## PE O-17:1_18:2

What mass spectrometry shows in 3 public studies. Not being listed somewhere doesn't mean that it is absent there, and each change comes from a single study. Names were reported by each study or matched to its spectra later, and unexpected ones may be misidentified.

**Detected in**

- tongue (Homo sapiens); 1 study
- adrenal gland (Mus musculus); 1 study
- brown adipose tissue (Mus musculus); 1 study
- ear skin (Mus musculus); 1 study
- kidney (Mus musculus); 1 study
- blood plasma (Rattus norvegicus); 1 study